Title: TG 14:0_18:0_20:0

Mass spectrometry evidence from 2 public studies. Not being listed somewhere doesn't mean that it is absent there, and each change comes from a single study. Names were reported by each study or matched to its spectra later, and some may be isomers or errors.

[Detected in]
• U2OS cells (Homo sapiens) | 1 study

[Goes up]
• dimerizer (24 h) vs untreated — human U2OS osteosarcoma cells expressing Dmr-PERK — 1.6× (n=3)

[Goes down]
• pansteatitis vs healthy, in males — adipose tissue of wild-caught male Mozambique tilapia from Loskop Dam — 5.4× (n=9)